== Homo sapiens MICAL3 [F-actin]-monooxygenase MICAL3 (entries 1 to 201 of 603) ==

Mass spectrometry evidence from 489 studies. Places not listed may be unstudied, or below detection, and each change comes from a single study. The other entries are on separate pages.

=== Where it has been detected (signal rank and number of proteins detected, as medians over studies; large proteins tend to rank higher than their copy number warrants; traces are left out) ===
* renal proximal tubular epithelial cells: #480 of 7500 (1 study)
* renal proximal tubular epithelial cells (Homo sapiens with BK polyomavirus): #500 of 7500 (1 study)
* urothelial cells (Homo sapiens with BK polyomavirus): #510 of 7500 (1 study)
* urothelial cells: #520 of 7500 (1 study)
* prefrontal cortex: #710 of 8500 (1 study)
* fibroblasts (Homo sapiens with Murine respirovirus): #740 of 7300 (1 study)
* kidney tubular epithelial cells: #840 of 9200 (1 study)
* LNCaP AI cells: #800 of 6700 (1 study)
* A-498 cells: #860 of 7400 (1 study)
* RC-K8 cells: #940 of 7800 (1 study)
* OCI-Ly1 cells: #1000 of 7900 (1 study)
* soleus muscle: #880 of 5800 (1 study)
* SK-MEL-28 cells: #1300 of 11000 (1 study)
* iPSC-derived cortical neurons: #860 of 4600 (1 study)
* pheochromocytoma cells: #770 of 3600 (1 study)
* GSC456 glioblastoma stem cells: #1100 of 7000 (1 study)
* entorhinal cortex: #920 of 4800 (1 study)
* iPSC-derived midbrain progenitor cells: #1100 of 6700 (1 study)
* NCI-H1568 cells: #1200 of 7200 (1 study)
* JJN-3 cells: #1300 of 8400 (1 study)
* iPSC-derived astrocytes (Homo sapiens with JC polyomavirus): #1300 of 7600 (1 study)
* CA1 region of hippocampus: #1100 of 5300 (1 study)
* SNU-C5 cells (Homo sapiens with Escherichia coli): #1400 of 9100 (1 study)
* OVCAR-8 cells: #1200 of 6300 (2 studies, 1100 to 1200)
* white matter: #1200 of 6900 (1 study)
* ovarian clear cell carcinoma cells: #1200 of 6100 (1 study)
* SNU-C5 cells: #1400 of 8000 (1 study)
* iPSC-derived retinal pigment epithelium: #1400 of 7600 (1 study)
* iPSC-derived neural cells: #1500 of 8300 (1 study)
* NCI-H929 cells: #1600 of 8500 (1 study)
* LM2 cells: #1500 of 7400 (1 study)
* glioblastoma cells: #1500 of 7200 (3 studies, 1200 to 3500)
* KBM-7 cells: #1500 of 7500 (1 study)
* 143B cells: #1200 of 4500 (1 study)
* perirhinal cortex: #1300 of 4900 (1 study)
* A549 cells (Homo sapiens with Simian adenovirus Y25 with Severe acute respiratory syndrome coronavirus 2): #1600 of 6400 (1 study)
* NALM-6 cells: #1800 of 8100 (1 study)
* metastatic pancreatic ductal adenocarcinoma tumor: #1700 of 7000 (1 study)
* RCC4 cells: #1600 of 6300 (1 study)
* K029A cells: #1700 of 6600 (1 study)
* SNU-423 cells: #1700 of 6600 (1 study)
* NB1 cells: #1900 of 8300 (2 studies, 660 to 3100)
* HFFF-TERT fibroblasts (Homo sapiens with Vaccinia virus): #1800 of 6900 (2 studies, 1000 to 2500)
* D283 Med cells: #2100 of 9600 (1 study)
* valve interstitial cells: #1900 of 7600 (1 study)
* temporal cortex: #1500 of 4800 (2 studies, 1000 to 1900)
* blood platelets: #1400 of 4100 (1 study)
* HFFF-TERT fibroblasts: #1800 of 6900 (2 studies, 1000 to 2500)
* proximal tubular epithelial cells: #1700 of 6400 (1 study)
* kidney tubulointerstitium: #1800 of 6800 (1 study)
* MEL202 R625G-DEG cells: #2000 of 7900 (1 study)
* hippocampal graft (Homo sapiens with Mus musculus): #2000 of 7600 (1 study)
* induced neurons: #2000 of 7600 (3 studies, 720 to 4900)
* THP-1 macrophages (Homo sapiens with Vaccinia virus): #1900 of 7200 (1 study)
* lung microvascular endothelial cells: #1600 of 4600 (1 study)
* JHOC-5 cells: #2000 of 6900 (2 studies, 430 to 3600)
* pancreatic neuroendocrine neoplasm: #2000 of 7000 (1 study)
* BT-20 cells: #2200 of 8100 (1 study)
* cortical organoids: #1700 of 4900 (3 studies, 1600 to 2600)
* premotor cortex: #1500 of 3700 (1 study)
* U251 cells: #2000 of 6600 (2 studies, 1900 to 2200)
* MDA-MB-468 cells: #2300 of 8800 (2 studies, 1800 to 2900)
* embryonic stem cells: #2400 of 9300 (2 studies, 2200 to 2700)
* heart left ventricle: #1900 of 5500 (3 studies, 1000 to 3000)
* MD55A3 cells: #2200 of 7700 (1 study)
* HMy2.C1R cells: #2300 of 7700 (1 study)
* ARPE-19 cells: #2100 of 6600 (2 studies, 1100 to 3100)
* cardiac endothelial cells: #2400 of 8400 (1 study)
* COR-L24 cells: #2400 of 8500 (1 study)
* cultured breast cell line: #2200 of 6900 (1 study)
* heart: #1700 of 4400 (3 studies, 940 to 3000)
* cerebellum: #1600 of 3700 (5 studies, 1200 to 1900)
* MRC-5 cells: #2000 of 5900 (1 study)
* intestinal epithelial cell monolayers: #1900 of 5500 (1 study)
* Hs 578T cells: #2000 of 5600 (2 studies, 1800 to 2200)
* blood outgrowth endothelial cells: #2400 of 8300 (1 study)
* SCaBER cells: #1900 of 5400 (1 study)
* CaOV3 cells: #1900 of 5000 (1 study)
* HPAC cells: #2100 of 6100 (1 study)
* liver endothelial cells: #2500 of 8400 (1 study)
* liver spheroids: #2100 of 5900 (1 study)
* retinal pigment epithelium: #2300 of 7100 (1 study)
* MelJuSo cells: #1900 of 5000 (2 studies, 1700 to 2100)
* aortic endothelial cells: #2500 of 8600 (1 study)
* 1BR3-hTERT cells: #2400 of 7400 (1 study)
* kidney endothelial cells: #2500 of 8500 (1 study)
* T-ALL cells: #2400 of 7500 (1 study)
* tumor: #2200 of 6200 (1 study)
* choroid plexus organoids: #2200 of 6300 (1 study)
* SUM159PT cells: #2300 of 6800 (2 studies, 1400 to 3200)
* HaCaT cells (Homo sapiens with Human alphaherpesvirus 1): #2100 of 5800 (1 study)
* glioma stem cells: #2600 of 8500 (2 studies, 1700 to 3400)
* RPTEC/TERT1 cells: #1800 of 4000 (1 study)
* brain endothelial cells: #2600 of 8500 (1 study)
* iPSC-derived neuronal cells: #2500 of 7600 (1 study)
* lung endothelial cells: #2600 of 8500 (1 study)
* hippocampus: #1800 of 4200 (3 studies, 1400 to 2600)
* MRC-5 cells (Homo sapiens with Simian adenovirus Y25 with Severe acute respiratory syndrome coronavirus 2): #2200 of 5900 (1 study)
* 1321N1 cells: #3000 of 11000 (1 study)
* DU145 cells: #2300 of 6200 (2 studies, 2100 to 2500)
* foreskin fibroblasts: #2500 of 7200 (1 study)
* Hep3B2.1-7 cells: #2400 of 6600 (1 study)
* skin tumor: #2400 of 6500 (1 study)
* mesangial cells: #2500 of 6800 (1 study)
* AML cells: #2400 of 6600 (1 study)
* SKOV3-IP1 cells: #2400 of 6300 (1 study)
* hTERT RPE-1 cells: #2600 of 7800 (2 studies, 1900 to 3400)
* iPSC-derived dopaminergic neurons: #2800 of 8800 (1 study)
* HFFF-TERT fibroblasts (Homo sapiens with human cytomegalovirus): #2300 of 5800 (1 study)
* AsPC-1 cells: #2500 of 6700 (1 study)
* tumor pericytes: #2200 of 5600 (1 study)
* A549-ACE2 cells (Homo sapiens with Severe acute respiratory syndrome coronavirus 2): #2400 of 6300 (1 study)
* A549-hACE2 cells (Homo sapiens with Severe acute respiratory syndrome coronavirus 2): #2500 of 6700 (1 study)
* cardiac organoids: #2200 of 5100 (2 studies, 2000 to 2300)
* HaCaT cells: #2800 of 8400 (3 studies, 2100 to 4800)
* VCaP cells: #2600 of 7100 (1 study)
* MM.1S cells: #2700 of 7600 (2 studies, 2600 to 2900)
* Merkel cell carcinoma xenograft tumor (Homo sapiens with Mus musculus): #3200 of 11000 (1 study)
* anterior lens capsule: #2300 of 5500 (1 study)
* cerebral cortex: #2400 of 5500 (4 studies, 1700 to 3100)
* BT-549 cells: #2700 of 7000 (3 studies, 870 to 3700)
* Ishikawa cells: #2700 of 6800 (1 study)
* midbrain organoids: #2600 of 6300 (1 study)
* A549-hACE2 cells: #2600 of 6700 (1 study)
* brain: #2300 of 5100 (3 studies, 1200 to 3200)
* HFFF2 cells: #2700 of 6700 (1 study)
* LS180 cells: #3400 of 11000 (1 study)
* ventricular zone: #1700 of 2600 (1 study)
* SW1990 cells: #2800 of 7000 (1 study)
* lung tumor: #2800 of 6800 (2 studies, 1200 to 4300)
* osteoblasts: #2800 of 7100 (1 study)
* A549-ACE2 cells: #2700 of 6300 (1 study)
* cortical plate: #1700 of 2600 (1 study)
* iPSC-derived cardiomyocytes: #2600 of 6000 (3 studies, 1700 to 3400)
* HEK293T cells: #2900 of 7200 (16 studies, middle half 2500 to 4300)
* MIA PaCa-2 cells: #2800 of 6800 (5 studies, 1200 to 4200)
* WM239A cells: #2900 of 7200 (1 study)
* melanoma: #3000 of 7400 (2 studies, 2100 to 3800)
* colon goblet cells: #2900 of 6800 (1 study)
* middle temporal gyrus: #2000 of 3200 (1 study)
* U-87 MG cells: #3100 of 7900 (2 studies, 3000 to 3200)
* HCT116 cells: #3100 of 7800 (4 studies, 2700 to 3900)
* GAMG cells: #3000 of 7000 (2 studies, 2800 to 3100)
* SEM cells: #3300 of 8100 (1 study)
* HT-1080 cells: #3300 of 8500 (2 studies, 2800 to 3900)
* RKO cells: #3100 of 7100 (4 studies, 1800 to 4000)
* T2 cells: #2500 of 4700 (1 study)
* frontal cortex: #2700 of 5300 (2 studies, 2500 to 2800)
* iPSC-derived cardioids: #2500 of 4600 (1 study)
* Panc 10.05 cells: #2700 of 5500 (1 study)
* Caco-2 cells (Homo sapiens with Severe acute respiratory syndrome coronavirus 2): #2900 of 6300 (2 studies, 1400 to 4500)
* high-grade glioma: #2500 of 4600 (1 study)
* Mast97 cells: #3500 of 8700 (1 study)
* MAST109 cells: #3500 of 8700 (1 study)
* Flp-In T-REx 293 cells: #3400 of 8300 (1 study)
* skin fibroblasts: #3200 of 7300 (2 studies, 2900 to 3500)
* U2OS cells: #3300 of 7600 (7 studies, 1400 to 4900)
* mammary xenograft tumor (Homo sapiens with Mus musculus): #3400 of 8100 (1 study)
* Huh7 cells (Homo sapiens with MERS coronavirus): #3100 of 6900 (1 study)
* osteosarcoma cells: #3200 of 7100 (1 study)
* A673 cells: #3000 of 6300 (1 study)
* LS1034 cells: #3400 of 7900 (1 study)
* HUVEC: #3600 of 8900 (2 studies, 2700 to 4500)
* 22Rv1 cells: #3300 of 7300 (1 study)
* sensorimotor cortex: #2200 of 3200 (1 study)
* A375 cells: #3100 of 6500 (8 studies, middle half 2300 to 3500)
* KCNR cells: #3600 of 8700 (1 study)
* A549 cells (Homo sapiens with Influenza A virus): #3600 of 8800 (2 studies, 2100 to 5100)
* cerebral organoids: #3300 of 7200 (4 studies, 1500 to 4100)
* temporal lobe: #2400 of 3800 (1 study)
* NCI-H2030 cells: #3100 of 6200 (1 study)
* iPSC-derived neurons: #3200 of 6900 (5 studies, 2200 to 4200)
* dermal fibroblasts: #3400 of 7500 (2 studies, 3000 to 3700)
* colon organoids: #3400 of 7500 (1 study)
* QBI-293 cells: #3200 of 7000 (1 study)
* Huh7 cells: #3500 of 7900 (6 studies, 1400 to 4000)
* transplanted colon organoids: #2700 of 4700 (1 study)
* SU.86.86 cells: #3500 of 7900 (1 study)
* umbilical vein endothelial cells: #3200 of 6500 (1 study)
* SK-OV-3 cells: #2800 of 4800 (3 studies, 2000 to 2800)
* Huh7 cells (Homo sapiens with SARS coronavirus): #3200 of 6500 (1 study)
* iPSC-derived astrocytes: #3300 of 6800 (4 studies, 1300 to 4400)
* Caco-2 cells: #3100 of 6000 (4 studies, 2300 to 4500)
* Ramos cells: #3200 of 6600 (3 studies, 3100 to 3700)
* PSN1 cells: #3800 of 8900 (1 study)
* bone marrow mesenchymal stem cells: #3400 of 7100 (1 study)
* blood: #2400 of 3400 (1 study)
* T24 cells: #3600 of 7700 (2 studies, 3000 to 4200)
* PNT1A cells: #3000 of 5300 (1 study)
* Kasumi-1 cells: #2600 of 4200 (1 study)
* interventricular septum: #3000 of 5400 (1 study)
* hepatocytes: #3000 of 5200 (1 study)
* substantia nigra: #2900 of 5000 (2 studies, 2700 to 3100)
* giant cell tumor of bone cells: #3400 of 7000 (1 study)
* keratinocytes: #2700 of 4200 (3 studies, 1200 to 2700)
* ovarian tumor: #3700 of 8100 (2 studies, 3200 to 4300)
* H1299 cells: #3600 of 7500 (2 studies, 3500 to 3700)
* Burkitt lymphoma tumor: #2900 of 4900 (1 study)
* SW620 cells: #3400 of 6800 (3 studies, 2900 to 3500)
* A549 cells: #3500 of 7300 (16 studies, middle half 2900 to 4300)
* left ventricle: #3300 of 6200 (3 studies, 3000 to 3500)